Rattus norvegicus Sept8 Septin

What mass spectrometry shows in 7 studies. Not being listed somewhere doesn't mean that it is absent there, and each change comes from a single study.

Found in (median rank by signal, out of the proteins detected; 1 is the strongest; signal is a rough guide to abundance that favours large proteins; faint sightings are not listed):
PC12 cells	#1100 of 3600 (1 study)
skin	#510 of 780 (1 study)
neurointermediate lobe of pituitary	#2600 of 7400 (2 studies, 1700 to 3400)
heart left ventricle	#1900 of 3300 (1 study)
thymus	#2400 of 3800 (1 study)
Sertoli cells	#3000 of 4400 (1 study)